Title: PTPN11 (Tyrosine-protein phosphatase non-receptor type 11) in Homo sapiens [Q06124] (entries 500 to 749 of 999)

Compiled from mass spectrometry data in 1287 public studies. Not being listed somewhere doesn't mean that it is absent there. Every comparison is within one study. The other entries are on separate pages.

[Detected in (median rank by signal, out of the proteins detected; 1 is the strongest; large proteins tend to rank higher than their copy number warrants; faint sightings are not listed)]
prostate cancer organoids [rank 1900 of 7100 (1 study)]
HPDE cells [rank 1200 of 2500 (1 study)]
WM-266-4 cells [rank 1100 of 2500 (1 study)]
H441 cells [rank 2000 of 7700 (2 studies)]
iPSC-derived macrophages [rank 1500 of 4500 (4 studies, 1300 to 1800)]
iPSC-derived cardiomyocytes [rank 1800 of 6000 (7 studies, 890 to 3400)]
gastric cancer cell lines [rank 2000 of 7500 (1 study)]
MO3.13 cells [rank 1300 of 3200 (1 study)]
femoral artery [rank 1400 of 3600 (1 study)]
WI-38 cells [rank 1200 of 2500 (1 study)]
CD4+ CAR-T cells [rank 1700 of 5100 (1 study)]
breast tumor [rank 1500 of 4100 (5 studies, 1200 to 2100)]
naive pluripotent stem cells [rank 1500 of 4300 (1 study)]
SCC61 cells [rank 1300 of 3300 (1 study)]
mural thrombus [rank 970 of 1700 (1 study)]
RPTEC/TERT1 cells [rank 1300 of 3300 (2 studies, 1200 to 1500)]
P12-ICHIKAWA cells [rank 1300 of 3300 (1 study)]
colon organoids [rank 1300 of 3300 (3 studies, 1000 to 1500)]
peripheral blood leukocytes [rank 1500 of 4100 (1 study)]
urinary bladder [rank 1600 of 4600 (1 study)]
proximal tubular epithelial cells [rank 1900 of 6400 (1 study)]
right ventricle myocardium [rank 1200 of 2600 (1 study)]
cortical plate [rank 1200 of 2600 (1 study)]
paraganglioma [rank 1400 of 3500 (1 study)]
NCI-H2030 cells [rank 1800 of 5600 (2 studies, 1300 to 2200)]
VL-17A cells [rank 1900 of 6100 (1 study)]
HepaRG cells [rank 1100 of 2200 (3 studies, 960 to 1400)]
pancreatic islets [rank 1600 of 4700 (3 studies, 790 to 1700)]
ECRF24 cells [rank 1400 of 3300 (1 study)]
OCI-AML3 cells [rank 1700 of 5100 (2 studies, 1300 to 2100)]
BeWo b30 cells [rank 1500 of 4000 (1 study)]
myotubes [rank 1400 of 3500 (2 studies, 1300 to 1500)]
CD8+ T cell clones [rank 1300 of 2800 (1 study)]
iPSC-derived cardiomyocyte differentiation culture [rank 1600 of 4400 (1 study)]
JJN-3 cells [rank 2200 of 8400 (1 study)]
temporal lobe [rank 1500 of 3800 (1 study)]
pancreatic cancer cells [rank 1900 of 6300 (3 studies, 900 to 2000)]
OPM-2 cells [rank 2200 of 8100 (1 study)]
NIH:OVCAR-3 cells [rank 1700 of 4900 (1 study)]
olfactory mucosa [rank 1400 of 3300 (1 study)]
LN-229 cells [rank 1300 of 2900 (1 study)]
iPSC-derived cardiac cells [rank 2000 of 6800 (1 study)]
neural stem cells [rank 2200 of 8400 (2 studies, 1700 to 2700)]
motor cortex [rank 1300 of 3000 (1 study)]
SUP-T1 cells [rank 1400 of 3100 (1 study)]
neutrophils [rank 1300 of 3100 (4 studies, 1100 to 1700)]
anterior lens capsule [rank 1800 of 5500 (1 study)]
C3A cells [rank 1400 of 3400 (1 study)]
thyroid gland [rank 1600 of 4100 (2 studies, 1200 to 1900)]
cultured adipocytes [rank 1900 of 6000 (1 study)]
CCRF-CEM cells [rank 1500 of 3600 (1 study)]
aortic smooth muscle cells [rank 1800 of 5300 (1 study)]
SW480 and SW620 cells [rank 1500 of 3700 (1 study)]
kidney cortex [rank 1700 of 4600 (2 studies, 1400 to 2000)]
NCI-H838 cells [rank 1400 of 3100 (1 study)]
HPAC cells [rank 1200 of 2400 (3 studies, 1000 to 1400)]
gingival crevicular fluid (Homo sapiens with microbial community) [rank 1200 of 2500 (1 study)]
hematopoietic stem cells [rank 1500 of 3500 (1 study)]
nasal epithelium ALI culture (Homo sapiens with Severe acute respiratory syndrome coronavirus 2) [rank 1600 of 4300 (1 study)]
cardiac organoids [rank 1800 of 5200 (2 studies, 1500 to 2100)]
metastatic tumor [rank 1100 of 2100 (1 study)]
colorectal adenoma [rank 1800 of 5200 (2 studies, 1600 to 2000)]
kidney [rank 1700 of 4500 (3 studies, 1400 to 2400)]
KURAMOCHI cells [rank 1800 of 5100 (1 study)]
OE33 cells [rank 1700 of 4600 (2 studies, 1400 to 2000)]
iPSC-derived microglia [rank 2000 of 6500 (3 studies, 870 to 2300)]
liver sinusoidal endothelial cells [rank 2100 of 6800 (1 study)]
skeletal muscle myotubes [rank 1500 of 3400 (2 studies, 1300 to 1600)]
HPB-ALL cells [rank 1400 of 3200 (1 study)]
skull bone marrow [rank 1700 of 4300 (1 study)]
imBMEP-A cells [rank 1500 of 3500 (1 study)]
bone marrow stromal stem cells [rank 1500 of 3700 (1 study)]
nasal epithelium ALI culture [rank 1700 of 4300 (1 study)]
skin fibroblasts [rank 1600 of 4100 (9 studies, middle half 1400 to 2000)]
HFE145 cells [rank 1200 of 2400 (1 study)]
left ventricle myocardium [rank 1300 of 2700 (2 studies, 1200 to 1400)]
colon [rank 1700 of 4400 (6 studies, 1000 to 2800)]
microglia [rank 2200 of 7200 (1 study)]
blood serum [rank 930 of 1300 (1 study)]
ALL-SIL cells [rank 1500 of 3300 (1 study)]
bone marrow leukemic blasts [rank 1200 of 2200 (1 study)]
T cells [rank 1600 of 3900 (6 studies, 1100 to 2000)]
pluripotent stem cells [rank 1900 of 5600 (1 study)]
Huh1 cells [rank 2000 of 5900 (2 studies, 1500 to 2400)]
SU-DIPGXIII cells [rank 1300 of 2600 (1 study)]
MDA-MB-415 cells [rank 1600 of 4000 (1 study)]
MelJuSo cells [rank 1800 of 5000 (2 studies, 1500 to 2100)]
ABC-1 cells [rank 1500 of 3300 (1 study)]
bone marrow plasma cells [rank 1800 of 4900 (2 studies, 1200 to 2400)]
cholangiocytes [rank 2200 of 7500 (1 study)]
Expi293F cells [rank 1500 of 3400 (1 study)]
MCF7-TR cells [rank 1400 of 3100 (1 study)]
honeycomb cyst airway [rank 1500 of 3500 (1 study)]
prostate tumor xenograft [rank 1000 of 1500 (1 study)]
NCI-H1650 cells [rank 1500 of 3300 (1 study)]
HepG2 cells [rank 2000 of 6000 (20 studies, middle half 1900 to 2400)]
HCT-15 cells [rank 2000 of 5900 (2 studies, 1200 to 2800)]
vertebra bone marrow [rank 1900 of 5400 (1 study)]
CFPAC-1 cells [rank 1200 of 2200 (2 studies, 1200 to 1300)]
H1944 cells [rank 1400 of 2700 (1 study)]
DKFZ-BT40 cells [rank 2000 of 5600 (1 study)]
B-ALL cells [rank 1100 of 1800 (1 study)]
PEER cells [rank 1500 of 3400 (1 study)]
skeletal muscle [rank 1500 of 3200 (7 studies, 1000 to 3400)]
IMR-32 cells [rank 1500 of 3200 (1 study)]
cardiac fibroblasts [rank 1500 of 3200 (2 studies, 1400 to 1600)]
lung microvascular endothelial cells [rank 1800 of 4600 (1 study)]
A375R cells [rank 2000 of 5600 (1 study)]
adrenal gland [rank 2100 of 6300 (3 studies, 1500 to 2200)]
HK-2 cells [rank 1800 of 4600 (2 studies, 1100 to 2600)]
transplanted colon organoids [rank 1800 of 4700 (1 study)]
HepAD38 cells [rank 1800 of 4400 (1 study)]
epidermis [rank 1300 of 2300 (3 studies, 500 to 1700)]
Mast97 cells [rank 2500 of 8700 (1 study)]
monocyte-derived mature dendritic cells (Homo sapiens with Human alphaherpesvirus 1) [rank 1700 of 3900 (1 study)]
craniopharyngioma [rank 1900 of 5300 (1 study)]
lung alveoli [rank 1100 of 1700 (1 study)]
fibroblastic foci [rank 1400 of 2700 (1 study)]
amygdala [rank 1100 of 1700 (1 study)]
EGI-1 cells [rank 2100 of 5800 (1 study)]
SQ20B cells [rank 1500 of 3200 (1 study)]
skin [rank 1600 of 3600 (8 studies, middle half 1300 to 1900)]
JSQ-3 cells [rank 1600 of 3300 (1 study)]
colon goblet cells [rank 2300 of 6800 (1 study)]
tonsil [rank 1900 of 5000 (1 study)]
peripheral blood leukemia cells [rank 2100 of 5600 (3 studies, 1800 to 2400)]
451Lu cells [rank 1700 of 4000 (1 study)]
SU.86.86 cells [rank 2500 of 7900 (1 study)]
SUIT-2 cells [rank 1300 of 2300 (2 studies, 1200 to 1400)]
colorectal tumor [rank 2000 of 5100 (4 studies, 1600 to 2400)]
hepatocyte spheroids [rank 1600 of 3200 (3 studies, 1500 to 1900)]
mature monocyte-derived dendritic cells (Homo sapiens with human herpesvirus 1) [rank 1700 of 3800 (1 study)]
intermediate monocytes [rank 1800 of 4100 (1 study)]
LP-1 cells [rank 2500 of 8100 (1 study)]
OVSAHO cells [rank 2000 of 5000 (1 study)]
HEK293T cells (Homo sapiens with Severe acute respiratory syndrome coronavirus 2) [rank 2000 of 5200 (1 study)]
granulosa cells [rank 1800 of 4000 (4 studies, 1300 to 2000)]
monocytes [rank 1500 of 3000 (3 studies, 620 to 1900)]
induced regulatory T cells [rank 1700 of 3500 (1 study)]
BT40 cells [rank 1900 of 4600 (1 study)]
podocytes [rank 1400 of 2700 (2 studies, 1400 to 1500)]
iPSC-derived podocytes [rank 1600 of 3400 (1 study)]
ERα-CALUX cells [rank 1900 of 4700 (1 study)]
cytotrophoblast progenitor cells [rank 1500 of 2900 (1 study)]
HCC1937 cells [rank 1800 of 4100 (1 study)]
AMO-1 cells [rank 1800 of 3900 (2 studies, 1300 to 2200)]
primary hepatocytes [rank 2100 of 5400 (2 studies, 2000 to 2100)]
iPS cells [rank 1800 of 3800 (4 studies, 1300 to 2200)]
Capan-2 cells [rank 1700 of 3700 (2 studies, 1700 to 1800)]
monocyte-derived macrophages [rank 2200 of 5700 (6 studies, 1100 to 3500)]
pleura [rank 2100 of 5500 (1 study)]
hTERT-BJ-5ta fibroblasts [rank 1400 of 2300 (1 study)]
SK-N-BE(2) cells (Homo sapiens with Human alphaherpesvirus 3) [rank 2100 of 5600 (1 study)]
bronchoalveolar lavage fluid [rank 1600 of 3200 (2 studies, 1200 to 2000)]
liver metastasis [rank 2400 of 7000 (1 study)]
brainstem organoids [rank 1600 of 3000 (1 study)]
bone marrow reticulocytes [rank 1200 of 1700 (1 study)]
SK-N-SH cells (Homo sapiens with West Nile virus) [rank 1700 of 3200 (1 study)]
H226 cells [rank 1600 of 3100 (1 study)]
SK-N-SH cells [rank 1700 of 3300 (1 study)]
monocyte-derived mature dendritic cells (Homo sapiens with Human alphaherpesvirus 2) [rank 1800 of 3900 (1 study)]
NCI-H292 cells [rank 1300 of 2000 (1 study)]
hepatic stellate cells [rank 2400 of 6400 (1 study)]
SeAx cells [rank 1700 of 3500 (1 study)]
monocyte-derived mature dendritic cells [rank 1800 of 3900 (1 study)]
SK-N-SH cells (Homo sapiens with Japanese encephalitis virus) [rank 1700 of 3200 (1 study)]
HMC3 cells [rank 2700 of 8100 (2 studies, 2000 to 3300)]
infected red blood cells (Plasmodium falciparum with Homo sapiens) [rank 1300 of 1900 (1 study)]
exocrine pancreas [rank 2300 of 5800 (2 studies, 2200 to 2300)]
OVCAR-3 cells [rank 2800 of 8700 (2 studies, 1700 to 3800)]
HSB-2 cells [rank 1700 of 3300 (1 study)]
carotid atherosclerotic plaque [rank 1600 of 3000 (2 studies, 1100 to 2200)]
CD8+ T cells [rank 1600 of 2800 (2 studies, 1400 to 1700)]
KGN cells [rank 1900 of 4100 (3 studies, 1500 to 2200)]
lung tumor [rank 2100 of 4700 (5 studies, 1200 to 2400)]
SK-MEL-2 cells [rank 2400 of 6600 (1 study)]
Caki-2 cells [rank 1700 of 3300 (1 study)]
activated CD4+ T cells [rank 1800 of 3400 (1 study)]
liver [rank 2100 of 4800 (18 studies, middle half 1700 to 2300)]
143B cells [rank 2000 of 4500 (1 study)]
carotid artery [rank 1400 of 2200 (1 study)]
C1R cells [rank 1400 of 2200 (1 study)]
CHLA-266 cells [rank 1600 of 2700 (1 study)]
intestinal organoid monolayers (Homo sapiens with microbial community) [rank 2400 of 6300 (1 study)]
melanoma tumor [rank 1600 of 2700 (1 study)]
LUHMES cells [rank 2100 of 4700 (2 studies, 1900 to 2300)]
dermis [rank 1500 of 2500 (2 studies, 1300 to 1800)]
meningioma [rank 1400 of 2100 (1 study)]
CD8+ CAR-T cells [rank 2500 of 6400 (1 study)]
THP-1 cells (Homo sapiens with Mycobacterium marinum) [rank 1700 of 3100 (1 study)]
peripheral blood AML blasts [rank 2300 of 5500 (1 study)]
skin mast cells [rank 1700 of 2900 (1 study)]
sperm [rank 2200 of 5000 (3 studies, 910 to 3600)]
HGEK-16 gingival keratinocytes (Homo sapiens with Aggregatibacter actinomycetemcomitans) [rank 1800 of 3300 (1 study)]
colon mucosa [rank 1900 of 3700 (4 studies, 1600 to 2000)]
786-O cells [rank 1400 of 2200 (1 study)]
NUGC-4 cells [rank 1500 of 2300 (1 study)]
RCC4 cells [rank 2500 of 6300 (1 study)]
CD34+ bone marrow cells [rank 2000 of 4100 (1 study)]
ovary [rank 1900 of 3600 (2 studies, 1600 to 2200)]
kidney organoids [rank 2000 of 3800 (2 studies, 1900 to 2000)]
neuroblastoma cells [rank 1900 of 3800 (1 study)]
myocardium [rank 1700 of 2800 (1 study)]
HMEC-1 cells [rank 1800 of 3300 (1 study)]
AML blasts [rank 2400 of 5800 (2 studies, 2000 to 2800)]
epithelium overlying fibroblastic foci [rank 1600 of 2500 (1 study)]
mature monocyte-derived dendritic cells (Homo sapiens with human herpesvirus 2) [rank 2000 of 3800 (1 study)]
H1688 cells [rank 1500 of 2200 (1 study)]
ACH-3P cells [rank 1600 of 2600 (1 study)]
skin tumor [rank 2600 of 6500 (1 study)]
UMRC-2 cells [rank 1600 of 2400 (1 study)]
differentiated neurons [rank 1800 of 3200 (1 study)]
HGEK-16 gingival keratinocytes (Homo sapiens with Aggregatibacter aphrophilus with Aggregatibacter actinomycetemcomitans) [rank 1900 of 3300 (1 study)]
occipital artery [rank 2100 of 4200 (1 study)]
circulating osteoprogenitor cells [rank 1700 of 2900 (1 study)]
frontal lobe [rank 1800 of 3000 (1 study)]
prostate tumor orthograft (Homo sapiens with Mus musculus) [rank 1800 of 3000 (1 study)]
pheochromocytoma cells [rank 2000 of 3600 (1 study)]
acute myeloid leukemia cells [rank 2200 of 4300 (1 study)]
HGEK-16 gingival keratinocytes (Homo sapiens with Aggregatibacter aphrophilus) [rank 1900 of 3300 (1 study)]
epithelial cells [rank 1800 of 2900 (1 study)]
Hs 766T cells [rank 1700 of 2700 (1 study)]
adipose tissue mast cells [rank 1800 of 3000 (1 study)]
uterine fluid [rank 1600 of 2400 (1 study)]
MM.1S cells [rank 2600 of 5900 (7 studies, 1400 to 3400)]
MKN45 cells [rank 1600 of 2400 (1 study)]
HSMM-C3 cells [rank 2100 of 4100 (1 study)]
epidermal keratinocytes [rank 1900 of 3400 (2 studies, 1900 to 2000)]
hepatocytes [rank 2100 of 4100 (7 studies, 1600 to 3300)]
jejunal enteroids [rank 2800 of 6700 (1 study)]
Huh7 xenograft tumor (Homo sapiens with Mus musculus) [rank 2200 of 4400 (1 study)]
Huh-7 Lunet cells [rank 1800 of 2700 (1 study)]
NBL-S cells [rank 2100 of 3900 (1 study)]
OCI cells [rank 1800 of 2900 (1 study)]
soleus muscle [rank 2400 of 4700 (2 studies, 1200 to 3500)]
hepatocyte-like cells [rank 2000 of 3300 (1 study)]
RT-112 cells [rank 1800 of 2600 (2 studies, 1700 to 1800)]
monocytes (Homo sapiens with Zika virus) [rank 1900 of 2800 (1 study)]
prostate [rank 1800 of 2500 (3 studies, 1500 to 1800)]
entorhinal cortex [rank 2400 of 4800 (1 study)]
epidermis of skin equivalent [rank 2100 of 3700 (1 study)]
iPSC-derived endothelial cells [rank 2900 of 6700 (1 study)]
cardiac microtissues [rank 1900 of 2800 (1 study)]
induced hepatocytes [rank 2700 of 5900 (1 study)]
stratum corneum [rank 2100 of 3500 (1 study)]
NLF cells [rank 2100 of 3600 (1 study)]
rectal cancer [rank 2300 of 4000 (1 study)]
CA1 region of hippocampus [rank 2600 of 5300 (1 study)]
iris [rank 1900 of 2800 (1 study)]
adipose-derived stem cells [rank 2000 of 3100 (1 study)]